Tes, Testin, Rattus norvegicus

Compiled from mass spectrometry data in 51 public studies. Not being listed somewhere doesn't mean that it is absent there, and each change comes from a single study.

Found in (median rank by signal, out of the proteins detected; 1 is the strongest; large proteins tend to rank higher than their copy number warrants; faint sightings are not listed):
colon	no. 180 of 1800 (1 study)
C6 cells	no. 350 of 1300 (1 study)
PC12 cells	no. 620 of 3600 (1 study)
INS-1 832/13 cells	no. 710 of 3200 (1 study)
spermatids	no. 860 of 4200 (1 study)
Sertoli cells	no. 1000 of 4400 (1 study)
lateral septum	no. 990 of 3800 (1 study)
neurointermediate lobe of pituitary	no. 1400 of 7400 (2 studies, 1400 to 1500)
INS-1E cells	no. 1400 of 6300 (2 studies, 890 to 1800)
lung	no. 1300 of 5100 (3 studies, 1000 to 1400)
thymus	no. 1200 of 3800 (1 study)
spermatocytes	no. 1200 of 4300 (1 study)
heart primordium	no. 1700 of 7200 (1 study)
submandibular gland	no. 1300 of 4700 (1 study)
INS-1 cells	no. 1400 of 5000 (1 study)
R28 cells	no. 1300 of 4200 (1 study)
glomerulus	no. 1600 of 6200 (1 study)
primitive heart tube	no. 1800 of 7100 (1 study)
bone marrow mesenchymal stromal cells	no. 1800 of 7300 (1 study)
medial prefrontal cortex	no. 1500 of 4500 (1 study)
testis	no. 1300 of 3000 (4 studies, 1100 to 1500)
blood	no. 880 of 1400 (1 study)
frontal cortex	no. 2000 of 6700 (1 study)
astrocytes	no. 1600 of 3700 (1 study)
spleen	no. 1300 of 2600 (1 study)
NR8383 cells	no. 2300 of 6000 (1 study)
cardiomyocytes	no. 2100 of 4700 (2 studies, 1900 to 2300)
cortical neurons	no. 1800 of 3300 (2 studies, 1300 to 2300)
kidney tubules	no. 2600 of 5900 (1 study)
spinal cord	no. 2700 of 6600 (3 studies, 2300 to 4400)
hippocampus	no. 2800 of 6800 (4 studies, 2200 to 4100)
trigeminal ganglion	no. 2500 of 4800 (1 study)
prostate	no. 2300 of 3900 (1 study)
heart	no. 3300 of 6400 (3 studies, 2900 to 3800)
kidney	no. 3400 of 6200 (4 studies, 2000 to 4900)
nucleus accumbens	no. 3000 of 4600 (1 study)
left atrium	no. 3700 of 5600 (1 study)
right atrium	no. 3800 of 5700 (1 study)

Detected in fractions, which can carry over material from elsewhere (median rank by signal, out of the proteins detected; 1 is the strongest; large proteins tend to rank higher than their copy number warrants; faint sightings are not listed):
adrenal cortex, extracellular matrix	no. 44 of 170 (1 study)
INS-1E cells, cytoplasm	no. 840 of 6800 (1 study)
L6 myoblasts, membranes	no. 1600 of 6200 (1 study)

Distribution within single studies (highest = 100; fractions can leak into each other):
testis 100, lung 90, spleen 50, kidney 24, down to liver 14
lung 100, testis 97, kidney 33
fractions of INS-1E cells: cytoplasm 100, whole 31, nucleus 3, membranes 1

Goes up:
MCAO with 14 days reperfusion vs sham, in right cerebral cortex of adult rats: 1.8-fold (n=4)
Tbx18 transduction vs GFP transduction, in neonatal rat ventricular myocytes in culture: 1.9-fold (n=5)
ATG5 knockout vs wild type, in rat PC12 cells (total cell lysate): 5.6-fold (n=3)
Torin1 vs untreated, wild type, in rat RCS chondrosarcoma cells: 1.5-fold (n=4)

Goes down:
angiotumoroid (tumor cells plus microvascular fragments) vs tumor cell spheroid, in angiotumoroids of primary rat breast tumor cells co-cultured with adipose-derived microvascular fragments in low-attachment culture vs spheroids of primary rat breast tumor cells grown in low-attachment culture: 1.6-fold (n=4)
7-day myotubes vs undifferentiated myoblasts, in membrane-enriched fraction of rat L6 myoblast cell line differentiated into myotubes: 1.3-fold (n=3)

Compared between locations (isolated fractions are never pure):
cytoplasm vs total lysate, in Rattus norvegicus INS-1E cells: 2.5-fold higher (n=3)
membrane fraction vs total lysate, in Rattus norvegicus INS-1E cells: 28-fold lower (n=3)
nucleus vs total lysate, in Rattus norvegicus INS-1E cells: 9.4-fold lower (n=3)
kidney vs lung, in Rattus norvegicus: 3.4-fold lower (n=8, technical repeats)
lung vs kidney, in Rattus norvegicus: 2.8-fold higher (n=4)
testis vs kidney, in Rattus norvegicus: 3-fold higher (n=4)